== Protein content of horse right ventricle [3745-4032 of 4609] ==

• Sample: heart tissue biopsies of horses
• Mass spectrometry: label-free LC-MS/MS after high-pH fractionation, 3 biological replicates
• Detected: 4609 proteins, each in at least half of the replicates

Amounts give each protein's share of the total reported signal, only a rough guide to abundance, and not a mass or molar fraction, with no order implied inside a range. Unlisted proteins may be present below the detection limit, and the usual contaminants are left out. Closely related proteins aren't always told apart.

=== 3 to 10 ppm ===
ATP-binding cassette, sub-family B (MDR/TAP), member 6 (ABCB6) [ENSECAP00000014199]; ATP-binding cassette, sub-family D (ALD), member 1 (ABCD1) [ENSECAP00000020457]; abhydrolase domain containing 4 (ABHD4) [ENSECAP00000002208]; abhydrolase domain containing 5 (ABHD5) [ENSECAP00000019564]; ABI family, member 3 (ABI3) [ENSECAP00000013719]; acyl-CoA dehydrogenase family, member 11 (ACAD11) [ENSECAP00000008768]; acyl-CoA thioesterase 8 (ACOT8) [ENSECAP00000019409]; aarF domain containing kinase 5 (ADCK5) [ENSECAP00000016422]; ArfGAP with GTPase domain, ankyrin repeat and PH domain 3 (AGAP3) [ENSECAP00000018626]; allograft inflammatory factor 1 (AIF1) [ENSECAP00000011700]; AKT interacting protein (AKTIP) [ENSECAP00000017958]; ankyrin repeat domain 28 (ANKRD28) [ENSECAP00000017553]; Annexin (ANXA8L1) [ENSECAP00000017953]; Rho guanine nucleotide exchange factor (GEF) 10-like (ARHGEF10L) [ENSECAP00000005874]; ADP-ribosylation factor-like 8A (ARL8A) [ENSECAP00000018735].
armadillo repeat containing 6 (ARMC6) [ENSECAP00000004700]; autophagy related 16-like 1 (S. cerevisiae) (ATG16L1) [ENSECAP00000014070]; ATPase, Na+/K+ transporting, beta 3 polypeptide (ATP1B3) [ENSECAP00000017575]; ATPase, Ca++ transporting, type 2C, member 1 (ATP2C1) [ENSECAP00000021695]; beta-1,3-glucuronyltransferase 3 (B3GAT3) [ENSECAP00000011254]; BRCA2 and CDKN1A interacting protein (BCCIP) [ENSECAP00000010145]; biogenesis of lysosomal organelles complex-1, subunit 4, cappuccino (BLOC1S4) [ENSECAP00000002651]; chromosome 10 open reading frame 76 (C10orf76) [ENSECAP00000018158]; chromosome 12 open reading frame 10 (C12orf10) [ENSECAP00000009272]; chromosome 1 open reading frame 21 (C1orf21) [ENSECAP00000015813]; complement component 1, q subcomponent, A chain (C1QA) [ENSECAP00000018479]; C2 calcium-dependent domain containing 2 (C2CD2) [ENSECAP00000004915]; chromosome 2 open reading frame 69 (C2orf69) [ENSECAP00000011757]; complement component 6 (C6) [ENSECAP00000019408]; complement component 8, gamma polypeptide (C8G) [ENSECAP00000019252].
calcium binding protein 39-like (CAB39L) [ENSECAP00000001689]; CASK interacting protein 2 (CASKIN2) [ENSECAP00000009879]; cell division cycle 37-like 1 (CDC37L1) [ENSECAP00000000220]; CDC42 effector protein (Rho GTPase binding) 1 (CDC42EP1) [ENSECAP00000005157]; CDC42 effector protein (Rho GTPase binding) 4 (CDC42EP4) [ENSECAP00000001341]; cyclin-dependent kinase 16 (CDK16) [ENSECAP00000016856]; cyclin-dependent kinase 9 (CDK9) [ENSECAP00000006101]; cerebral dopamine neurotrophic factor (CDNF) [ENSECAP00000007621]; centromere protein F, 350/400kDa (CENPF) [ENSECAP00000021627]; ceramide synthase 4 (CERS4) [ENSECAP00000000350]; cingulin (CGN) [ENSECAP00000013039]; coiled-coil-helix-coiled-coil-helix domain containing 4 (CHCHD4) [ENSECAP00000001677]; cytosolic iron-sulfur assembly component 1 (CIAO1) [ENSECAP00000012166]; calmin (calponin-like, transmembrane) (CLMN) [ENSECAP00000009306]; collagen, type I, alpha 1 (COL1A1) [ENSECAP00000016474].
collagen, type IV, alpha 3 (Goodpasture antigen) binding protein (COL4A3BP) [ENSECAP00000015403]; cytochrome c oxidase assembly homolog 19 (S. cerevisiae) (COX19) [ENSECAP00000013317]; carboxypeptidase Q (CPQ) [ENSECAP00000006857]; CASP2 and RIPK1 domain containing adaptor with death domain (CRADD) [ENSECAP00000004868]; Uncharacterized protein (CREB1) [ENSECAP00000011555]; C-terminal binding protein 2 (CTBP2) [ENSECAP00000020149]; CCCTC-binding factor (zinc finger protein) (CTCF) [ENSECAP00000013721]; DEAD (Asp-Glu-Ala-Asp) box polypeptide 20 (DDX20) [ENSECAP00000011551]; diacylglycerol kinase, alpha 80kDa (DGKA) [ENSECAP00000010386]; DEAH (Asp-Glu-Ala-His) box helicase 30 (DHX30) [ENSECAP00000013702]; Uncharacterized protein (DHX9) [ENSECAP00000009831]; diaphanous-related formin 2 (DIAPH2) [ENSECAP00000022765]; dematin actin binding protein (DMTN) [ENSECAP00000001474]; deleted in primary ciliary dyskinesia homolog (mouse) (DPCD) [ENSECAP00000007876]; dolichyl-phosphate mannosyltransferase polypeptide 1, catalytic subunit (DPM1) [ENSECAP00000009289].
dual-specificity tyrosine-(Y)-phosphorylation regulated kinase 1A (DYRK1A) [ENSECAP00000022542]; 3-beta-hydroxysteroid-Delta(8) Delta(7)-isomerase-like protein (EBP) [ENSECAP00000019658]; endothelin converting enzyme 1 (ECE1) [ENSECAP00000014392]; N-6 adenine-specific DNA methyltransferase 2 (putative) (EEF1AKMT1) [ENSECAP00000015855]; eukaryotic elongation factor-2 kinase (EEF2K) [ENSECAP00000020572]; eukaryotic translation initiation factor 2B, subunit 5 epsilon, 82kDa (EIF2B5) [ENSECAP00000016515]; argonaute RISC catalytic component 3 (EIF2C3) [ENSECAP00000021412]; eukaryotic translation initiation factor 3, subunit M (EIF3M) [ENSECAP00000020239]; elongator acetyltransferase complex subunit 3 (ELP3) [ENSECAP00000012517]; Uncharacterized protein (ENSECAG00000001747) [ENSECAP00000001197]; Uncharacterized protein (ENSECAG00000008805) [ENSECAP00000006785]; Uncharacterized protein (ENSECAG00000008878) [ENSECAP00000007017]; biogenesis of lysosomal organelles complex-1, subunit 5, muted (ENSECAG00000010563) [ENSECAP00000008495]; Pyrroline-5-carboxylate reductase (ENSECAG00000010882) [ENSECAP00000008908]; Uncharacterized protein (ENSECAG00000011687) [ENSECAP00000009495].
Uncharacterized protein (ENSECAG00000013060) [ENSECAP00000010823]; Uncharacterized protein (ENSECAG00000013600) [ENSECAP00000011426]; Uncharacterized protein (ENSECAG00000015895) [ENSECAP00000013484]; Uncharacterized protein (ENSECAG00000016499) [ENSECAP00000014046]; Uncharacterized protein (ENSECAG00000023393) [ENSECAP00000020882]; Uncharacterized protein (ENSECAG00000023559) [ENSECAP00000020997]; erythrocyte membrane protein band 4.1-like 1 (EPB41L1) [ENSECAP00000015221]; endoplasmic reticulum lectin 1 (ERLEC1) [ENSECAP00000010695]; exosome component 3 (EXOSC3) [ENSECAP00000003979]; Fas (TNFRSF6)-associated via death domain (FADD) [ENSECAP00000018837]; family with sequence similarity 160, member A2 (FAM160A2) [ENSECAP00000007685]; family with sequence similarity 20, member B (FAM20B) [ENSECAP00000012276]; family with sequence similarity 3, member C (FAM3C) [ENSECAP00000006628]; Fc fragment of IgE, high affinity I, receptor for (FCER1G) [ENSECAP00000007438]; FCH and double SH3 domains 2 (FCHSD2) [ENSECAP00000009144].
FYVE, RhoGEF and PH domain containing 5 (FGD5) [ENSECAP00000014268]; formin homology 2 domain containing 1 (FHOD1) [ENSECAP00000011496]; guanidinoacetate N-methyltransferase (GAMT) [ENSECAP00000007589]; growth associated protein 43 (GAP43) [ENSECAP00000012901]; GATA zinc finger domain containing 2B (GATAD2B) [ENSECAP00000009326]; golgi brefeldin A resistant guanine nucleotide exchange factor 1 (GBF1) [ENSECAP00000021486]; GRIP and coiled-coil domain containing 2 (GCC2) [ENSECAP00000002539]; gamma-glutamylamine cyclotransferase (GGACT) [ENSECAP00000002169]; Growth hormone-inducible transmembrane protein-like protein (GHITM) [ENSECAP00000016553]; GTPase, IMAP family member 4 (GIMAP4) [ENSECAP00000005664]; galactosidase, alpha (GLA) [ENSECAP00000016300]; glomulin, FKBP associated protein (GLMN) [ENSECAP00000008765]; glyoxylate reductase 1 homolog (Arabidopsis) (GLYR1) [ENSECAP00000007463]; guanine nucleotide binding protein (G protein), alpha inhibiting activity polypeptide 3 (GNAI3) [ENSECAP00000007976]; golgi membrane protein 1 (GOLM1) [ENSECAP00000011818].
golgi phosphoprotein 3 (coat-protein) (GOLPH3) [ENSECAP00000004543]; chromosome 14 open reading frame 142 (GON7) [ENSECAP00000000264]; glycosylphosphatidylinositol anchor attachment 1 (GPAA1) [ENSECAP00000011547]; 1-acylglycerol-3-phosphate O-acyltransferase 6 (GPAT4) [ENSECAP00000016290]; G protein-coupled receptor, class C, group 5, member B (GPRC5B) [ENSECAP00000019959]; general transcription factor IIF, polypeptide 2, 30kDa (GTF2F2) [ENSECAP00000019431]; guanylate cyclase 1, soluble, alpha 3 (GUCY1A3) [ENSECAP00000004449]; histone deacetylase 2 (HDAC2) [ENSECAP00000011591]; haloacid dehalogenase-like hydrolase domain containing 3 (HDHD3) [ENSECAP00000003675]; hexosaminidase B (beta polypeptide) (HEXB) [ENSECAP00000009888]; heterogeneous nuclear ribonucleoprotein L-like (HNRNPLL) [ENSECAP00000016123]; heat shock 70kDa protein 4-like (HSPA4L) [ENSECAP00000008100]; huntingtin (HTT) [ENSECAP00000007891]; WD repeat domain 55 (IK) [ENSECAP00000011039]; impact RWD domain protein (IMPACT) [ENSECAP00000017817].
immunoglobulin superfamily containing leucine-rich repeat (ISLR) [ENSECAP00000002466]; inositol 1,4,5-trisphosphate receptor, type 1 (ITPR1) [ENSECAP00000019394]; potassium channel tetramerization domain containing 10 (KCTD10) [ENSECAP00000017192]; kallikrein B, plasma (Fletcher factor) 1 (KLKB1) [ENSECAP00000008153]; L-3-hydroxyproline dehydratase (trans-) (L3HYPDH) [ENSECAP00000015454]; late endosomal/lysosomal adaptor, MAPK and MTOR activator 4 (LAMTOR4) [ENSECAP00000004409]; La ribonucleoprotein domain family, member 4B (LARP4B) [ENSECAP00000021539]; LIM domain and actin binding 1 (LIMA1) [ENSECAP00000022850]; lipoyl(octanoyl) transferase 2 (putative) (LIPT2) [ENSECAP00000015081]; LMBR1 domain containing 1 (LMBRD1) [ENSECAP00000016366]; lipase maturation factor 1 (LMF1) [ENSECAP00000014890]; lysophosphatidylcholine acyltransferase 3 (LPCAT3) [ENSECAP00000020755]; lipin 1 (LPIN1) [ENSECAP00000009486]; latent transforming growth factor beta binding protein 1 (LTBP1) [ENSECAP00000018025]; latent transforming growth factor beta binding protein 2 (LTBP2) [ENSECAP00000016809].
LUC7-like 3 (S. cerevisiae) (LUC7L3) [ENSECAP00000010688]; MAP7 domain containing 3 (MAP7D3) [ENSECAP00000000499]; microfibrillar associated protein 5 (MFAP5) [ENSECAP00000021672]; matrix Gla protein (MGP) [ENSECAP00000008576]; Uncharacterized protein (MICAL3) [ENSECAP00000013886]; mitochondrial calcium uptake 1 (MICU1) [ENSECAP00000015411]; mitochondrial elongation factor 2 (MIEF2) [ENSECAP00000014404]; membrane protein, palmitoylated 5 (MAGUK p55 subfamily member 5) (MPP5) [ENSECAP00000000458]; mannose receptor, C type 1 (MRC1) [ENSECAP00000009084]; mitochondrial ribosomal protein L34 (MRPL34) [ENSECAP00000009481]; mitochondrial ribosomal protein L42 (MRPL42) [ENSECAP00000023077]; metastasis associated 1 (MTA1) [ENSECAP00000007626]; myotubularin related protein 9 (MTMR9) [ENSECAP00000012127]; metastasis suppressor 1 (MTSS1) [ENSECAP00000019199]; metastasis suppressor 1-like (MTSS1L) [ENSECAP00000000157].
microtubule associated tumor suppressor candidate 2 (MTUS2) [ENSECAP00000011689]; nuclear export mediator factor (NEMF) [ENSECAP00000015449]; nuclear factor of kappa light polypeptide gene enhancer in B-cells 2 (p49/p100) (NFKB2) [ENSECAP00000017595]; NHP2 ribonucleoprotein (NHP2) [ENSECAP00000020431]; Uncharacterized protein (NOLC1) [ENSECAP00000022278]; Nitric oxide synthase (NOS3) [ENSECAP00000022325]; N-terminal asparagine amidase (NTAN1) [ENSECAP00000002638]; numb homolog (Drosophila) (NUMB) [ENSECAP00000014560]; Nucleoporin NUP53 (NUP35) [ENSECAP00000003444]; nucleoporin like 1 (NUP58) [ENSECAP00000013540]; 2-oxoglutarate and iron-dependent oxygenase domain containing 2 (OGFOD2) [ENSECAP00000019715]; oxysterol binding protein-like 3 (OSBPL3) [ENSECAP00000021820]; prolyl 4-hydroxylase, alpha polypeptide I (P4HA1) [ENSECAP00000010938]; poly(A) binding protein interacting protein 1 (PAIP1) [ENSECAP00000013007]; papilin, proteoglycan-like sulfated glycoprotein (PAPLN) [ENSECAP00000006096].
Pyruvate carboxylase (PC) [ENSECAP00000022492]; phosphodiesterase 1B, calmodulin-dependent (PDE1B) [ENSECAP00000020386]; phosphodiesterase 6D, cGMP-specific, rod, delta (PDE6D) [ENSECAP00000016113]; protein disulfide isomerase family A, member 5 (PDIA5) [ENSECAP00000013195]; pyridoxal (pyridoxine, vitamin B6) phosphatase (PDXP) [ENSECAP00000002171]; PDZ domain containing 2 (PDZD2) [ENSECAP00000006315]; phosphatidylinositol 4-kinase, catalytic, alpha (PI4KA) [ENSECAP00000021382]; phosphatidylinositol glycan anchor biosynthesis, class T (PIGT) [ENSECAP00000005712]; Uncharacterized protein (PIK3R4) [ENSECAP00000016055]; phosphatidylinositol-5-phosphate 4-kinase, type II, alpha (PIP4K2A) [ENSECAP00000006272]; plexin A1 (PLXNA1) [ENSECAP00000000016]; patatin-like phospholipase domain containing 6 (PNPLA6) [ENSECAP00000011201]; polymerase (RNA) II (DNA directed) polypeptide I, 14.5kDa (POLR2I) [ENSECAP00000011342]; protein O-linked mannose N-acetylglucosaminyltransferase 2 (beta 1,4-) (POMGNT2) [ENSECAP00000002248]; phosphatidic acid phosphatase type 2B (PPAP2B) [ENSECAP00000019952].
peptidylprolyl isomerase C (cyclophilin C) (PPIC) [ENSECAP00000004437]; protein phosphatase, Mg2+/Mn2+ dependent, 1K (PPM1K) [ENSECAP00000003796]; protein phosphatase 1, regulatory (inhibitor) subunit 1A (PPP1R1A) [ENSECAP00000005604]; protein phosphatase 1, regulatory subunit 21 (PPP1R21) [ENSECAP00000018321]; protein phosphatase 1, regulatory subunit 8 (PPP1R8) [ENSECAP00000007789]; polyglutamine binding protein 1 (PQBP1) [ENSECAP00000015054]; pre-mRNA processing factor 4 (PRPF4) [ENSECAP00000005573]; proteasome (prosome, macropain) activator subunit 4 (PSME4) [ENSECAP00000011493]; polypyrimidine tract binding protein 2 (PTBP2) [ENSECAP00000013599]; prothymosin, alpha (PTMA) [ENSECAP00000004606]; protein tyrosine phosphatase, receptor type, G (PTPRG) [ENSECAP00000023075]; Uncharacterized protein (RAD21) [ENSECAP00000013956]; retinoic acid induced 14 (RAI14) [ENSECAP00000013848]; RAN binding protein 10 (RANBP10) [ENSECAP00000010587]; RAN guanine nucleotide release factor (RANGRF) [ENSECAP00000012960].
Rap guanine nucleotide exchange factor (GEF) 1 (RAPGEF1) [ENSECAP00000017059]; ring finger and CHY zinc finger domain containing 1, E3 ubiquitin protein ligase (RCHY1) [ENSECAP00000013883]; retinol dehydrogenase 11 (all-trans/9-cis/11-cis) (RDH11) [ENSECAP00000018220]; regulator of cell cycle (RGCC) [ENSECAP00000010873]; RIC8 guanine nucleotide exchange factor A (RIC8A) [ENSECAP00000003725]; family with sequence similarity 65, member A (RIPOR1) [ENSECAP00000016472]; ring finger protein 181 (RNF181) [ENSECAP00000000239]; Uncharacterized protein (RPE) [ENSECAP00000000009]; regulatory associated protein of MTOR, complex 1 (RPTOR) [ENSECAP00000015734]; reticulon 2 (RTN2) [ENSECAP00000020446]; RUN and FYVE domain containing 2 (RUFY2) [ENSECAP00000009397]; retinoid X receptor, alpha (RXRA) [ENSECAP00000017343]; SCY1-like 1 (S. cerevisiae) (SCYL1) [ENSECAP00000005984]; stromal cell-derived factor 2 (SDF2) [ENSECAP00000017585]; SEC24 family member D (SEC24D) [ENSECAP00000016434].
SEH1-like (S. cerevisiae) (SEH1L) [ENSECAP00000015586]; splicing factor 3b, subunit 4, 49kDa (SF3B4) [ENSECAP00000022284]; SH3-domain binding protein 5 (BTK-associated) (SH3BP5) [ENSECAP00000022398]; SHC (Src homology 2 domain containing) transforming protein 1 (SHC1) [ENSECAP00000004201]; SIN3 transcription regulator family member A (SIN3A) [ENSECAP00000022186]; signal-induced proliferation-associated 1 (SIPA1) [ENSECAP00000010907]; solute carrier family 3 (amino acid transporter heavy chain), member 2 (SLC3A2) [ENSECAP00000007939]; solute carrier family 41, member 3 (SLC41A3) [ENSECAP00000018451]; SWI/SNF related, matrix associated, actin dependent regulator of chromatin, subfamily a, member 2 (SMARCA2) [ENSECAP00000022050]; structural maintenance of chromosomes 1A (SMC1A) [ENSECAP00000017226]; Uncharacterized protein (SMCHD1) [ENSECAP00000012422]; SMG9 nonsense mediated mRNA decay factor (SMG9) [ENSECAP00000005554]; smoothelin-like 2 (SMTNL2) [ENSECAP00000022423]; SP140 nuclear body protein (SP140) [ENSECAP00000019711]; Equus caballus secreted protein, acidic, cysteine-rich (osteonectin) (SPARC), mRNA. (SPARC) [ENSECAP00000011846].
SPARC-like 1 (hevin) (SPARCL1) [ENSECAP00000007659]; sperm antigen with calponin homology and coiled-coil domains 1 (SPECC1) [ENSECAP00000022823]; SRSF protein kinase 3 (SRPK3) [ENSECAP00000012732]; serine racemase (SRR) [ENSECAP00000006142]; serine/arginine-rich splicing factor 5 (SRSF5) [ENSECAP00000022931]; slingshot protein phosphatase 3 (SSH3) [ENSECAP00000007655]; serine/threonine kinase 38 (STK38) [ENSECAP00000016075]; suppressor of Ty 6 homolog (S. cerevisiae) (SUPT6H) [ENSECAP00000018346]; syncoilin, intermediate filament protein (SYNC) [ENSECAP00000019346]; TAO kinase 2 (TAOK2) [ENSECAP00000018959]; TAP binding protein-like (TAPBPL) [ENSECAP00000010701]; TBC1 domain family, member 23 (TBC1D23) [ENSECAP00000021753]; Uncharacterized protein (TBL1X) [ENSECAP00000013364]; transducin (beta)-like 1 X-linked receptor 1 (TBL1XR1) [ENSECAP00000006720]; transducin (beta)-like 2 (TBL2) [ENSECAP00000013336].
tyrosyl-DNA phosphodiesterase 2 (TDP2) [ENSECAP00000012114]; TIA1 cytotoxic granule-associated RNA binding protein (TIA1) [ENSECAP00000020060]; Uncharacterized protein (TIMM10B) [ENSECAP00000000559]; thymidine kinase 2, mitochondrial (TK2) [ENSECAP00000005439]; transmembrane 9 superfamily member 3 (TM9SF3) [ENSECAP00000011776]; transmembrane protein 126B (TMEM126B) [ENSECAP00000008727]; transmembrane protein 186 (TMEM186) [ENSECAP00000002824]; transmembrane protein 201 (TMEM201) [ENSECAP00000013632]; transmembrane protein 245 (TMEM245) [ENSECAP00000006292]; translocase of outer mitochondrial membrane 40 homolog (yeast)-like (TOMM40L) [ENSECAP00000008473]; topoisomerase (DNA) I (TOP1) [ENSECAP00000001363]; trafficking protein particle complex 1 (TRAPPC1) [ENSECAP00000009245]; tripartite motif containing 38 (TRIM38) [ENSECAP00000021924]; trio Rho guanine nucleotide exchange factor (TRIO) [ENSECAP00000017820]; tuberous sclerosis 2 (TSC2) [ENSECAP00000019605].
tetraspanin 8 (TSPAN8) [ENSECAP00000023100]; tubulin, gamma complex associated protein 2 (TUBGCP2) [ENSECAP00000016382]; taxilin alpha (TXLNA) [ENSECAP00000016904]; U2 snRNP-associated SURP domain containing (U2SURP) [ENSECAP00000020145]; ubiquitin-conjugating enzyme E2G 1 (UBE2G1) [ENSECAP00000020252]; ubiquitin-conjugating enzyme E2Q family member 1 (UBE2Q1) [ENSECAP00000014579]; ubiquitin-conjugating enzyme E2R 2 (UBE2R2) [ENSECAP00000019943]; ubiquitin-like domain containing CTD phosphatase 1 (UBLCP1) [ENSECAP00000016897]; upstream binding transcription factor, RNA polymerase I (UBTF) [ENSECAP00000017086]; unc-51 like autophagy activating kinase 1 (ULK1) [ENSECAP00000014390]; ubiquitin specific peptidase 11 (USP11) [ENSECAP00000015004]; ubiquitin specific peptidase 19 (USP19) [ENSECAP00000014363]; ubiquitin specific peptidase 25 (USP25) [ENSECAP00000020046]; vesicle-associated membrane protein 7 (VAMP7) [ENSECAP00000011898]; vacuolar protein sorting 33 homolog B (yeast) (VPS33B) [ENSECAP00000022612].
vacuolar protein sorting 53 homolog (S. cerevisiae) (VPS53) [ENSECAP00000005342]; WASHC4 [ENSECAP00000004488]; WD repeat domain 12 (WDR12) [ENSECAP00000007799]; WD repeat domain 45B (WDR45B) [ENSECAP00000012478]; WD repeat domain 47 (WDR47) [ENSECAP00000006163]; WD repeat domain 48 (WDR48) [ENSECAP00000016499]; WD repeat domain 5 (WDR5) [ENSECAP00000014972]; Werner helicase interacting protein 1 (WRNIP1) [ENSECAP00000006358]; WW domain containing E3 ubiquitin protein ligase 1 (WWP1) [ENSECAP00000007045]; baculoviral IAP repeat containing 8 (XIAP) [ENSECAP00000017630]; xin actin-binding repeat containing 2 (XIRP2) [ENSECAP00000002510]; exportin 4 (XPO4) [ENSECAP00000016960]; X-ray repair complementing defective repair in Chinese hamster cells 5 (double-strand-break rejoining) (XRCC5) [ENSECAP00000014544]; YLP motif containing 1 (YLPM1) [ENSECAP00000014025]; zinc finger, DHHC-type containing 5 (ZDHHC5) [ENSECAP00000009807].
zinc finger, AN1-type domain 2B (ZFAND2B) [ENSECAP00000012694]; zinc finger, ZZ-type with EF-hand domain 1 (ZZEF1) [ENSECAP00000015664].

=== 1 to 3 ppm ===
serine threonine kinase 39 (STK39) [ENSECAP00000012189].